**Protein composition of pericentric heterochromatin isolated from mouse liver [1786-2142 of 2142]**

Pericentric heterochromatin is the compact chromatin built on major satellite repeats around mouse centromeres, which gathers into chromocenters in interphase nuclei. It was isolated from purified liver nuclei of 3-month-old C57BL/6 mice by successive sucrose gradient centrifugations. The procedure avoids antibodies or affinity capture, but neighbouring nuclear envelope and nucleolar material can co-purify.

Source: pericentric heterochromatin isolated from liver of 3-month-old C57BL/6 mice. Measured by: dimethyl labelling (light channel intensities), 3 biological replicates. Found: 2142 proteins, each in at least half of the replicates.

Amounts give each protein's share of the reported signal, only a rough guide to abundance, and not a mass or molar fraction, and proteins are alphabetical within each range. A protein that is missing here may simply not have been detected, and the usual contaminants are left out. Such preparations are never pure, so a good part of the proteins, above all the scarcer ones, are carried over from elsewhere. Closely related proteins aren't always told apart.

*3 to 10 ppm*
gene	protein_name	known_location
Actr1b	Beta-centractin	cytoplasm and cytoskeleton
Akr1c20	Akr1c20 protein	
Anapc1	Anaphase-promoting complex subunit 1	
Ankrd11	Ankyrin repeat domain-containing protein 11	nucleus
Ap3d1	AP-3 complex subunit delta-1	cytoplasm and Golgi
Arfgap2	ADP-ribosylation factor GTPase-activating protein 2	cytoplasm and Golgi
Brf1	Transcription factor IIIB 90 kDa subunit	nucleus
C3	Complement C3	secreted and cell surface
Ccdc137	Coiled-coil domain-containing protein 137	chromosome
Ccdc97	Coiled-coil domain-containing protein 97	nucleus
Cdc27	Cell division cycle protein 27 homolog	nucleus and cytoplasm
Cdc42bpb	Serine/threonine-protein kinase MRCK beta	cytoplasm and cell membrane
Cds2	Phosphatidate cytidylyltransferase 2	endoplasmic reticulum
Cebpg	CCAAT/enhancer-binding protein gamma	nucleus
Cope	Coatomer subunit epsilon	cytoplasm and Golgi
Copz1	Coatomer subunit zeta-1	cytoplasm and Golgi
Crebrf	CREB3 regulatory factor	nucleus
Crem	cAMP-responsive element modulator	nucleus and cytoplasm
Csde1	Cold shock domain-containing protein E1	cytoplasm and stress granule
Ctbp1	C-terminal-binding protein 1	cytoplasm and nucleus
Cutc	Copper homeostasis protein cutC homolog	cytoplasm and nucleus
Cyp2c70	Cytochrome P450 2C70	endoplasmic reticulum and microsome membrane
Cyp2d22	Cytochrome P450	
Dda1	DET1- and DDB1-associated protein 1	
Ddx19a	ATP-dependent RNA helicase DDX19A	cytoplasm and nucleus
Ddx20	Probable ATP-dependent RNA helicase DDX20	cytoplasm and nucleus
Dhx40	Probable ATP-dependent RNA helicase DHX40	
Dpf3	Zinc finger protein DPF3	nucleus
Eif2a	Eukaryotic translation initiation factor 2A	
Eif3i	Eukaryotic translation initiation factor 3 subunit I	cytoplasm
Endog	Endonuclease G, mitochondrial	mitochondrion
Epb41l5	Band 4.1-like protein 5	cytoplasm and cell junction
Eppk1	Epiplakin	cytoplasm and cytoskeleton
Fbxo28	F-box only protein 28	chromosome and centromere
Fech	Ferrochelatase, mitochondrial	mitochondrion
Fen1	Flap endonuclease 1	nucleus and nucleolus
Fmo1	Flavin-containing monooxygenase 1	endoplasmic reticulum
Fmo3	Flavin-containing monooxygenase 3	microsome membrane and endoplasmic reticulum
G6pc1	Glucose-6-phosphatase catalytic subunit 1	endoplasmic reticulum
Gbe1	1,4-alpha-glucan-branching enzyme	
Gtf2b	Transcription initiation factor IIB	nucleus and chromosome
Gtf2f1	General transcription factor IIF subunit 1	nucleus
H2-Q10	H-2 class I histocompatibility antigen, Q10 alpha chain	membrane
Hacd2	Very-long-chain (3R)-3-hydroxyacyl-CoA dehydratase 2	endoplasmic reticulum
Hcfc2	Host cell factor 2	cytoplasm and nucleus
Helz2	3'-5' exoribonuclease HELZ2	cytoplasm
Hltf	Helicase-like transcription factor	cytoplasm and nucleus
Hnf1b	Hepatocyte nuclear factor 1-beta	nucleus
Hspb8	Heat shock protein beta-8	cytoplasm and nucleus
Ibtk	Inhibitor of Bruton tyrosine kinase	cytoplasm and membrane
Ido2	Indoleamine 2,3-dioxygenase 2	
Ino80b	INO80 complex subunit B	nucleus and nucleolus
Kat6a	Histone acetyltransferase KAT6A	nucleus and nucleolus
Kdm3b	Lysine-specific demethylase 3B	nucleus
Kdm6a/Uty	Lysine-specific demethylase 6A	nucleus
Mlh1	DNA mismatch repair protein Mlh1	nucleus and chromosome
Mllt10	Protein AF-10	nucleus
Morf4l2	Mortality factor 4-like protein 2	nucleus
Mov10	Putative helicase MOV-10	cytoplasm and p-body
Mrtfb	Myocardin-related transcription factor B	nucleus
Ndrg2	Protein NDRG2	cytoplasm and perinuclear region
Ndufs2	NADH dehydrogenase [ubiquinone] iron-sulfur protein 2, mitochondrial	mitochondrion
Ndufv2	NADH dehydrogenase [ubiquinone] flavoprotein 2, mitochondrial	mitochondrion
Nelfe	Negative elongation factor E	nucleus and chromosome
Nr1i3	Nuclear receptor subfamily 1 group I member 3	nucleus and cytoplasm
Oasl1	2'-5'-oligoadenylate synthase-like protein 1	nucleus and nucleolus
Phf12	PHD finger protein 12	nucleus
Pias2	E3 SUMO-protein ligase PIAS2	nucleus and pml body
Pklr	Pyruvate kinase PKLR	
Pknox1	Homeobox protein PKNOX1	nucleus
Polr1e	DNA-directed RNA polymerase I subunit RPA49	nucleus and nucleolus
Polr1g	DNA-directed RNA polymerase I subunit RPA34	nucleus and nucleolus
Prdm10	PR domain zinc finger protein 10	nucleus
Prr14	Proline-rich protein 14	chromosome and nucleus
Psma4	Proteasome subunit alpha type-4	cytoplasm and nucleus
Psma5	Proteasome subunit alpha type-5	cytoplasm and nucleus
Psmb1	Proteasome subunit beta type-1	cytoplasm and nucleus
Rab5b	Ras-related protein Rab-5B	cell membrane and early endosome membrane
Rab6b	Ras-related protein Rab-6B	Golgi and endoplasmic reticulum
Rere	Arginine-glutamic acid dipeptide repeats protein	nucleus and pml body
Rpl22l1	Ribosomal protein eL22-like 1	
Rpp14	Ribonuclease P protein subunit p14	nucleus and nucleolus
Rsbn1l	Round spermatid basic protein 1-like	
Sirt7	NAD-dependent protein deacetylase sirtuin-7	nucleus and nucleolus
Slc37a4	Solute carrier family 37 (Glucose-6-phosphate transporter), member 4	
Smad4	Mothers against decapentaplegic homolog 4	cytoplasm and nucleus
Soat1	Sterol O-acyltransferase 1	endoplasmic reticulum
Ssbp1	Single-stranded DNA-binding protein, mitochondrial	mitochondrion
Strap	Serine-threonine kinase receptor-associated protein	cytoplasm and nucleus
Tdrd3	Tudor domain-containing protein 3	cytoplasm and nucleus
Tefm	Transcription elongation factor, mitochondrial	mitochondrion
Tkfc	Triokinase/FMN cyclase	
Tmed2	Transmembrane emp24 domain-containing protein 2	cytoplasmic vesicle membrane and cytoplasmic vesicle
Tmt1a	Methyltransferase like 7A1	
Tnrc18	Trinucleotide repeat-containing gene 18 protein	
Vcl	Vinculin	cell membrane and cell junction
Wdr76	WD repeat-containing protein 76	
Yeats2	YEATS domain-containing protein 2	nucleus
Yju2	Splicing factor YJU2	nucleus
Zbtb43	Zinc finger and BTB domain-containing protein 43	nucleus
Zc3hav1	Zinc finger CCCH-type antiviral protein 1	cytoplasm and nucleus
Zcchc9	Zinc finger CCHC domain-containing protein 9	nucleus and nucleolus
Zfp874b	Regulator of sex-limitation candidate 16	
Zmat1	Zinc finger matrin-type protein 1	nucleus
Zmat5	Zinc finger matrin-type protein 5	nucleus
Znf280d	Zinc finger protein 280D	nucleus
Znf746	Zinc finger protein 746	cytoplasm and nucleus
Znf865	Zinc finger protein 865	nucleus
Znhit6	Box C/D snoRNA protein 1	

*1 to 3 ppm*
gene_name	name	known_location
Abhd12	Lysophosphatidylserine lipase ABHD12	endoplasmic reticulum and mitochondrion
Abhd14b	Putative protein-lysine deacylase ABHD14B	cytoplasm and nucleus
Acaa1b	3-ketoacyl-CoA thiolase B, peroxisomal	peroxisome
Acadvl	Very long-chain specific acyl-CoA dehydrogenase, mitochondrial	mitochondrion
Actn4	Alpha-actinin-4	nucleus and cytoplasm
Actr3	Actin-related protein 3	cytoplasm and cytoskeleton
Aff4	AF4/FMR2 family member 4	nucleus and chromosome
Akap17b	A-kinase anchor protein 17B	nucleus
Akr1a1	Aldo-keto reductase family 1 member A1	cytoplasm and cytosol
Akt1	RAC-alpha serine/threonine-protein kinase	cytoplasm and nucleus
Alg2	Alpha-1,3/1,6-mannosyltransferase ALG2	endoplasmic reticulum
Anapc4	Anaphase-promoting complex subunit 4	nucleus
Ap2s1	AP-2 complex subunit sigma	cell membrane and membrane
Arl14ep	ARL14 effector protein	cytoplasm
Atp13a1	Endoplasmic reticulum transmembrane helix translocase	endoplasmic reticulum
Babam2	BRISC and BRCA1-A complex member 2	cytoplasm and nucleus
Bap1	Ubiquitin carboxyl-terminal hydrolase BAP1	cytoplasm and nucleus
Bbox1	Gamma-butyrobetaine dioxygenase	cytoplasm
Bbx	HMG box transcription factor BBX	nucleus
Bcor	BCL-6 corepressor	nucleus
Bcorl1	BCL-6 corepressor-like protein 1	nucleus
Brms1l	Breast cancer metastasis-suppressor 1-like protein	nucleus
Brpf3	Bromodomain and PHD finger-containing protein 3	nucleus
Brwd3	Bromodomain and WD repeat-containing protein 3	
Bzw1	eIF5-mimic protein 2	
C1qa	Complement C1q subcomponent subunit A	secreted and cell surface
Cbr4	3-oxoacyl-[acyl-carrier-protein] reductase	mitochondrion
Cbx4	E3 SUMO-protein ligase CBX4	nucleus
Cdh2	Cadherin-2	cell membrane and sarcolemma
Cdk10	Cyclin-dependent kinase 10	cytoplasm and cytoskeleton
Cdyl	Chromodomain Y-like protein	nucleus and chromosome
Chd6	Chromodomain-helicase-DNA-binding protein 6	nucleus and nucleoplasm
Cic	Protein capicua homolog	nucleus
Clk1	Dual specificity protein kinase CLK1	nucleus
Commd3	COMM domain-containing protein 3	cytoplasm and nucleus
Cop1	E3 ubiquitin-protein ligase COP1	nucleus and cytoplasm
Cpeb4	Cytoplasmic polyadenylation element-binding protein 4	cytoplasm and cell projection
Ctsb	Cathepsin B	lysosome and melanosome
Custos	Protein CUSTOS	nucleus
Cyfip2	Cytoplasmic FMR1-interacting protein 2	cytoplasm and nucleus
Cyp27a1	Sterol 26-hydroxylase, mitochondrial	mitochondrion
Cyp2b9	Cytochrome P450 2B9	endoplasmic reticulum and microsome membrane
Cyp3a13	Cytochrome P450 3A13	endoplasmic reticulum and microsome membrane
Cyp3a25	Cytochrome P450 3A25	endoplasmic reticulum and microsome membrane
Cyp4a14	Cytochrome P450 4A14	endoplasmic reticulum and microsome membrane
Dcaf11	DDB1- and CUL4-associated factor 11	
Ddrgk1	DDRGK domain-containing protein 1	endoplasmic reticulum
Ddx55	ATP-dependent RNA helicase DDX55	nucleus and nucleoplasm
Depdc7	DEP domain-containing protein 7	
Dlst	Dihydrolipoyllysine-residue succinyltransferase component of 2-oxoglutarate dehydrogenase complex, mitochondrial	mitochondrion and nucleus
Dnajb2	DnaJ homolog subfamily B member 2	cytoplasm and nucleus
Dnm2	Dynamin-2	cytoplasm and cytoskeleton
Drosha	Ribonuclease 3	nucleus and nucleolus
Dsp	Desmoplakin	cell junction and desmosome
E2f3	Transcription factor E2F3	nucleus
Eif4a3l1	Eukaryotic initiation factor 4A-III	
Eif4h	Eukaryotic translation initiation factor 4H	cytoplasm and perinuclear region
Elovl2	Very long chain fatty acid elongase 2	endoplasmic reticulum
Emc3	ER membrane protein complex subunit 3	endoplasmic reticulum
Erlin1	Erlin-1	endoplasmic reticulum
Ezh2	Histone-lysine N-methyltransferase EZH2	nucleus and chromosome
Fam120b	Constitutive coactivator of peroxisome proliferator-activated receptor gamma	nucleus
Fcf1	rRNA-processing protein FCF1 homolog	nucleus and nucleolus
Fkbp5	Peptidyl-prolyl cis-trans isomerase FKBP5	cytoplasm and nucleus
Fndc3a	Fibronectin type-III domain-containing protein 3A	Golgi
Foxj3	Forkhead box protein J3	nucleus
Foxk1	Forkhead box protein K1	nucleus and cytoplasm
Fth1	Ferritin heavy chain	cytoplasm and cytoplasmic vesicle
Fxr1	RNA-binding protein FXR1	cytoplasm and cytoplasmic ribonucleoprotein granule
Gabpb1	GA-binding protein subunit beta-1	nucleus
Gid8	Glucose-induced degradation protein 8 homolog	cytoplasm and nucleus
Gldc	Glycine dehydrogenase (decarboxylating), mitochondrial	mitochondrion
Glrx3	Glutaredoxin-3	cytoplasm and cytosol
Gls2	Glutaminase liver isoform, mitochondrial	mitochondrion
Gon4l	GON-4-like protein	nucleus
Gpatch2l	G patch domain-containing protein 2-like	
Gse1	Genetic suppressor element 1	
Gstk1	Glutathione S-transferase kappa 1	mitochondrion
Gtf2a1	Transcription initiation factor IIA subunit 1	nucleus
Gtf2e2	General transcription factor IIE subunit 2	nucleus
Hexa	Beta-hexosaminidase subunit alpha	lysosome
Hipk1/Hipk2	Homeodomain-interacting protein kinase 1	nucleus and cytoplasm
Hmg20b	SWI/SNF-related matrix-associated actin-dependent regulator of chromatin subfamily E member 1-related	nucleus and chromosome
Hook1	Protein Hook homolog 1	cytoplasm and cytoskeleton
Hsbp1	Heat shock factor-binding protein 1	nucleus
Hspg2	Basement membrane-specific heparan sulfate proteoglycan core protein	secreted and extracellular space
Idh2	Isocitrate dehydrogenase [NADP], mitochondrial	mitochondrion
Igha	Ig alpha chain C region	
Igkc	Immunoglobulin kappa constant	
Ikzf3	Zinc finger protein Aiolos	nucleus and cytoplasm
Jup	Junction plakoglobin	cell junction and adherens junction
Kansl3	KAT8 regulatory NSL complex subunit 3	nucleus and mitochondrion
Kat6b	Histone acetyltransferase KAT6B	nucleus
Kdm3a	Lysine-specific demethylase 3A	cytoplasm and nucleus
Kmt5a	N-lysine methyltransferase KMT5A	nucleus and chromosome
L3mbtl3	Lethal(3)malignant brain tumor-like protein 3	nucleus
Larp1b	La ribonucleoprotein 1B	
Lcor	Ligand dependent nuclear receptor corepressor	
LRWD1	Leucine-rich repeat and WD repeat-containing protein 1	nucleus and chromosome
Lsm5	U6 snRNA-associated Sm-like protein LSm5	nucleus
Lsm7	U6 snRNA-associated Sm-like protein LSm7	nucleus
Mapre2	Microtubule-associated protein RP/EB family member 2	cytoplasm and cytoskeleton
Mbip	MAP3K12-binding inhibitory protein 1	nucleus and cytoplasm
Mcat	Malonyl-CoA-acyl carrier protein transacylase, mitochondrial	mitochondrion
Mcm7	DNA replication licensing factor MCM7	nucleus and chromosome
Mia2	Melanoma inhibitory activity protein 2	endoplasmic reticulum
Mideas	Mitotic deacetylase associated SANT domain protein	
Morc2a	ATPase MORC2A	nucleus and cytoplasm
Mpg	DNA-3-methyladenine glycosylase	cytoplasm and mitochondrion
Mtch2	Mitochondrial carrier homolog 2	mitochondrion
Mvk	Mevalonate kinase	cytoplasm and peroxisome
Myl12a	Myosin, light chain 12A, regulatory, non-sarcomeric	
N4bp2l1	NEDD4-binding protein 2-like 1	
Nags	N-acetylglutamate synthase, mitochondrial	mitochondrion
Narf	Nuclear prelamin A recognition factor	nucleus
Ndufa13	NADH dehydrogenase [ubiquinone] 1 alpha subcomplex subunit 13	mitochondrion and nucleus
Ndufb10	NADH dehydrogenase [ubiquinone] 1 beta subcomplex subunit 10	mitochondrion
Ndufb5	NADH dehydrogenase [ubiquinone] 1 beta subcomplex subunit 5, mitochondrial	mitochondrion
Ndufs3	NADH dehydrogenase [ubiquinone] iron-sulfur protein 3, mitochondrial	mitochondrion
Nmd3	60S ribosomal export protein NMD3	cytoplasm and nucleus
Nom1	Nucleolar MIF4G domain-containing protein 1	nucleus and nucleolus
Nr2c2	Nuclear receptor subfamily 2 group C member 2	nucleus
Nr3c2	Mineralocorticoid receptor	cytoplasm and nucleus
Nrde2	Nuclear exosome regulator NRDE2	nucleus and nucleolus
Nrip1	Nuclear receptor-interacting protein 1	nucleus
Nsmce1	Non-structural maintenance of chromosomes element 1 homolog	nucleus and chromosome
Osbpl8	Oxysterol-binding protein-related protein 8	endoplasmic reticulum and nucleus
Pacsin3	Protein kinase C and casein kinase II substrate protein 3	cytoplasm and cell membrane
Paxip1	PAX-interacting protein 1	nucleus and chromosome
Pcgf1	Polycomb group RING finger protein 1	nucleus
Pcmtd2	Protein-L-isoaspartate O-methyltransferase domain-containing protein 2	cytoplasm
Pdlim5	PDZ and LIM domain protein 5	postsynaptic density and presynapse
Pelo	Protein pelota homolog	cytoplasm
Pigs	GPI-anchor transamidase component PIGS	endoplasmic reticulum
Plin3	Perilipin-3	lipid droplet and endosome membrane
Pold1	DNA polymerase delta catalytic subunit	nucleus
Polr3c	DNA-directed RNA polymerase III subunit RPC3	nucleus
Polr3e	DNA-directed RNA polymerase III subunit RPC5	nucleus
Polr3f	DNA-directed RNA polymerase III subunit RPC6	nucleus
Pop4	Ribonuclease P protein subunit p29	nucleus and nucleolus
Ppp2r1b	Serine/threonine-protein phosphatase 2A 65 kDa regulatory subunit A beta isoform	
Prkdc	DNA-dependent protein kinase catalytic subunit	nucleus and nucleolus
Prr12	Proline-rich protein 12	nucleus and postsynaptic density
Psma2	Proteasome subunit alpha type-2	cytoplasm and nucleus
Psmb3	Proteasome subunit beta type-3	cytoplasm and nucleus
Psmc4	26S proteasome regulatory subunit 6B	cytoplasm and nucleus
Q3TQI7	Splicing factor C9orf78 homolog	nucleus and chromosome
Q8R3C1	Uncharacterized protein C2orf42 homolog	
Rab10	Ras-related protein Rab-10	cytoplasmic vesicle membrane and Golgi
Rai1	Retinoic acid-induced protein 1	cytoplasm and nucleus
Rbx1	E3 ubiquitin-protein ligase RBX1	cytoplasm and nucleus
Rer1	Protein RER1	Golgi
Rfx3	Transcription factor RFX3	nucleus
Rfx5	DNA-binding protein Rfx5	nucleus
Rfxank	DNA-binding protein RFXANK	cytoplasm and nucleus
Rlf	Rearranged L-myc fusion sequence	
Rps6ka4	Ribosomal protein S6 kinase alpha-4	nucleus
Samhd1	Deoxynucleoside triphosphate triphosphohydrolase SAMHD1	nucleus and chromosome
Sephs2	Selenide, water dikinase 2	
Serpine2	Glia-derived nexin	secreted and extracellular space
Shmt1	Serine hydroxymethyltransferase, cytosolic	cytoplasm
Slc25a1	Tricarboxylate transport protein, mitochondrial	mitochondrion
Slc25a11	Mitochondrial 2-oxoglutarate/malate carrier protein	mitochondrion
Smad2	Mothers against decapentaplegic homolog 2	cytoplasm and nucleus
Soat2	Sterol O-acyltransferase 2	endoplasmic reticulum
Sp1	Transcription factor Sp1	nucleus and cytoplasm
Sphk2	Sphingosine kinase 2	lysosome and cytoplasm
Syne3	Nesprin-3	nucleus and rough endoplasmic reticulum
Tcp1	T-complex protein 1 subunit alpha	cytoplasm and cytosol
Terf1	Telomeric repeat-binding factor 1	nucleus and chromosome
Tfcp2	Alpha-globin transcription factor CP2	nucleus
Tfdp1	Transcription factor Dp-1	nucleus and cytoplasm
Timm13	Mitochondrial import inner membrane translocase subunit Tim13	mitochondrion
Tk1	Thymidine kinase, cytosolic	cytoplasm
Tlk2	Serine/threonine-protein kinase tousled-like 2	nucleus and nucleoplasm
Tmod3	Tropomodulin-3	cytoplasm and cytoskeleton
Tmx4	Thioredoxin-related transmembrane protein 4	nucleus and endoplasmic reticulum
Toe1	Target of EGR1 protein 1	nucleus and nucleolus
Tradd	Tumor necrosis factor receptor type 1-associated DEATH domain protein	nucleus and cytoplasm
Trim39	E3 ubiquitin-protein ligase TRIM39	cytoplasm and cytosol
Trub1	Pseudouridylate synthase TRUB1	nucleus and cytoplasm
Tssc4	U5 small nuclear ribonucleoprotein TSSC4	nucleus and cytoplasm
Uba1	Ubiquitin-like modifier-activating enzyme 1	cytoplasm and mitochondrion
Ubap2l	Ubiquitin-associated protein 2-like	nucleus and chromosome
Ubr7	Putative E3 ubiquitin-protein ligase UBR7	
Ugt3a2	UDP-glucuronosyltransferase 3A2	membrane
Uqcrq	Cytochrome b-c1 complex subunit 8	mitochondrion
Usp10	Ubiquitin carboxyl-terminal hydrolase 10	cytoplasm and nucleus
Vkorc1l1	Vitamin K epoxide reductase complex subunit 1-like protein 1	endoplasmic reticulum
Wbp4	WW domain-binding protein 4	nucleus
Wrn	Bifunctional 3'-5' exonuclease/ATP-dependent helicase WRN	nucleus and nucleolus
Yars1	Tyrosine--tRNA ligase, cytoplasmic	cytoplasm and nucleus
Zbtb2	Zinc finger and BTB domain containing 2	
Zbtb40	Zinc finger and BTB domain containing 40	
Zc3h15	Zinc finger CCCH domain-containing protein 15	cytoplasm and nucleus
Zcchc24	Zinc finger CCHC domain-containing protein 24	
Zeb2	Zinc finger E-box-binding homeobox 2	nucleus and chromosome
Zfhx3	Zinc finger homeobox protein 3	nucleus and cytoplasm
Zfp292	Zinc finger protein 292	nucleus
Zfp395	Zinc finger protein 395	
Zfp407	Zinc finger protein 407	
Znf219	Zinc finger protein 219	nucleus
Znf609	Zinc finger protein 609	nucleus
Znf654	Zinc finger protein 654	nucleus

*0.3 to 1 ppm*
gene	name	known_location
Acd	Adrenocortical dysplasia protein	nucleus and chromosome
Acnat1/Acnat2	Acyl-coenzyme A amino acid N-acyltransferase 1	peroxisome
Ahr	Aryl hydrocarbon receptor	cytoplasm and nucleus
Armc5	Armadillo repeat-containing protein 5	nucleus and chromosome
Calu	Calumenin	endoplasmic reticulum and Golgi
Capns1	Calpain small subunit 1	cytoplasm and cell membrane
Cbr1	Carbonyl reductase [NADPH] 1	cytoplasm
Cdc42	Cell division control protein 42 homolog	cell membrane and midbody
Cyfip1	Cytoplasmic FMR1-interacting protein 1	cytoplasm and perinuclear region
Dbt	Lipoamide acyltransferase component of branched-chain alpha-keto acid dehydrogenase complex, mitochondrial	mitochondrion
Faah	Fatty-acid amide hydrolase 1	endoplasmic reticulum and Golgi
Fads2	Acyl-CoA 6-desaturase	endoplasmic reticulum
Fdps	Farnesyl pyrophosphate synthase	cytoplasm
Gcfc2	Intron Large complex component GCFC2	nucleus and nucleoplasm
Gtpbp1	GTP-binding protein 1	cytoplasm
Haao	3-hydroxyanthranilate 3,4-dioxygenase	cytoplasm and cytosol
Hsd17b11	Estradiol 17-beta-dehydrogenase 11	endoplasmic reticulum and lipid droplet
Ice2	Little elongation complex subunit 2	nucleus
Kdm5b	Lysine-specific demethylase 5B	nucleus
Kmo	Kynurenine 3-monooxygenase	mitochondrion
Kmt2d	Histone-lysine N-methyltransferase 2D	nucleus
Lcp1	Plastin-2	cytoplasm and cytoskeleton
Lsm11	U7 snRNA-associated Sm-like protein LSm11	nucleus
Maob	Amine oxidase [flavin-containing] B	mitochondrion
Mboat7	Membrane-bound acylglycerophosphatidylinositol O-acyltransferase MBOAT7	endoplasmic reticulum
Med13l	Mediator of RNA polymerase II transcription subunit 13-like	nucleus
Pcgf6	Polycomb group RING finger protein 6	nucleus
Polr3gl	DNA-directed RNA polymerase III subunit RPC7-like	nucleus
Rapgef4	Rap guanine nucleotide exchange factor 4	cytoplasm and membrane
Rmdn3	Regulator of microtubule dynamics protein 3	mitochondrion and cytoplasm
Rnf168	E3 ubiquitin-protein ligase RNF168	nucleus
Samd1	Sterile alpha motif domain-containing protein 1	nucleus and chromosome
Scpep1	Retinoid-inducible serine carboxypeptidase	secreted
Selenoo	Protein adenylyltransferase SelO, mitochondrial	mitochondrion
Slfn5	Schlafen family member 5	
Smad1	Mothers against decapentaplegic homolog 1	cytoplasm and nucleus
Tspyl1	Testis-specific Y-encoded-like protein 1	nucleus and nucleolus
Ttf1	Transcription termination factor 1	nucleus and nucleolus
Txnl1	Thioredoxin-like protein 1	cytoplasm and nucleus
Zfhx2	Zinc finger homeobox protein 2	nucleus
Zfp446	Zinc finger protein 446	
Zg16	Zymogen granule membrane protein 16	secreted and extracellular space

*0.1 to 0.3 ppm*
gene	name	known_location
Cyp3a41a	Cytochrome P450 3A41	endoplasmic reticulum and microsome membrane
Vps52	Vacuolar protein sorting-associated protein 52 homolog	Golgi and endosome membrane